== Salmonella Typhimurium SL1344 proteome after 4 h with 0.25 mM 1-methylindole versus DMSO mock ==

Salmonella Typhimurium cultures in invasion-inducing high-salt LB were exposed for 4 h to 0.25 mM 1-methylindole or to DMSO alone. In 1-methylindole the ring nitrogen of indole carries a methyl group. The study proposes that this blocks indole's ability to shuttle protons across membranes and so weakens its anti-virulence activity.

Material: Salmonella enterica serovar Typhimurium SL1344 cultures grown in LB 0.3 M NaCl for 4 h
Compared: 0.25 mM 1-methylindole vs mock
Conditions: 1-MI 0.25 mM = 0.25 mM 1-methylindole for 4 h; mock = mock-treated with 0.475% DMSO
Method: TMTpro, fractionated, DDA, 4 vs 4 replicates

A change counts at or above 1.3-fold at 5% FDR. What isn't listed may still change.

Of 2446 proteins compared, 2 were higher and 29 lower in “1-MI 0.25 mM” than in “mock”.

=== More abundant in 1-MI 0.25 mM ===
Gene	Protein id	Name	Fold change
citT	FQ312003.1_prot_CBW16706.1_606	citrate carrier	3-fold
citF	FQ312003.1_prot_CBW16709.1_609	citrate lyase alpha chain	1.9-fold

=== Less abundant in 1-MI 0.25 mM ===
Gene	Protein id	Protein	Fold change
siiB	FQ312003.1_prot_CBW20281.1_4194	hypothetical integral membrane protein	2.4-fold
siiC	FQ312003.1_prot_CBW20282.1_4195	hypothetical type-I secretion protein	2.3-fold
sipB	FQ312003.1_prot_CBW18962.1_2870	pathogenicity island 1 Type III secretion system effector protein	2.3-fold
FQ312003.1_prot_CBW17359.1_1260	FQ312003.1_prot_CBW17359.1_1260	hypothetical outer membrane protein	2.2-fold
sicA	FQ312003.1_prot_CBW18963.1_2871	type III secretion-associated chaperone	2.1-fold
spaO	FQ312003.1_prot_CBW18968.1_2876	surface presentation of antigens protein (associated with type III secretion and virulence)	2.1-fold
invA	FQ312003.1_prot_CBW18973.1_2881	secretory apparatus of type III secretion system	2.1-fold
sopD	FQ312003.1_prot_CBW19023.1_2931	Type III secretion system effector protein-involved in bacterial invasion, also promotes secretion or accumulation of fluid	2.1-fold
sctB1	E1WAC8	SPI-1 type 3 secretion system translocon protein SctB	2.1-fold
prgI	FQ312003.1_prot_CBW18951.1_2859	type III secretion system apparatus	2.1-fold
sopA	FQ312003.1_prot_CBW18139.1_2044	Type III secretion system effector protein SopA-required for invasion and bacterial escape from the SCV	2.1-fold
sipA	E1WAC6	Cell invasion protein SipA	2.1-fold
sopB	FQ312003.1_prot_CBW17126.1_1027		2-fold
prgH	FQ312003.1_prot_CBW18952.1_2860	type III secretion apparatus component	2-fold
invC	FQ312003.1_prot_CBW18971.1_2879	secretory apparatus ATP synthase (associated with virulence)	2-fold
siiE	FQ312003.1_prot_CBW20284.1_4197	large repetitive protein	1.9-fold
sipD	FQ312003.1_prot_CBW18960.1_2868	pathogenicity island 1 Type III secretion system apparatus-part of the Translocon	1.9-fold
hilA	FQ312003.1_prot_CBW18954.1_2862	invasion protein regulator	1.8-fold
invB	FQ312003.1_prot_CBW18972.1_2880	chaperone protein for type III secretion system effectors	1.8-fold
invJ	FQ312003.1_prot_CBW18969.1_2877	surface presentation of antigens protein (associated with type III secretion and virulence)	1.8-fold
slrP	FQ312003.1_prot_CBW16874.1_775	Type III secretion system effector protein, leucine rich repeat-Acts as a ubiquitin ligase for thioredoxin. Also targets the ERdj3 chaperone of mammalian cells	1.8-fold
spaP	FQ312003.1_prot_CBW18967.1_2875	type III secretion system secretory apparatus	1.8-fold
invG	FQ312003.1_prot_CBW18975.1_2883	type III secretion system secretory apparatus	1.7-fold
sctL1	E1WAB4	SPI-1 type 3 secretion system stator protein	1.7-fold
sptP	FQ312003.1_prot_CBW18956.1_2864	Type III secretion system effector protein, Inhibits Cdc42 and Ra	1.7-fold
pipC	FQ312003.1_prot_CBW17125.1_1026	cell invasion protein	1.5-fold
sirC	E1WAB2	Transcriptional regulator SirC	1.5-fold
prgK	FQ312003.1_prot_CBW18949.1_2857	type III secretion system apparatus	1.4-fold
cstAb	FQ312003.1_prot_CBW20552.1_4466	probable carbon starvation protein	1.4-fold

The decreases are almost all invasion functions: SPI-1 apparatus and effector proteins, HilA, SirC and the SPI-4 proteins SiiB, SiiC and SiiE, mostly about two-fold lower. The citrate carrier CitT and citrate lyase CitF are the only increases.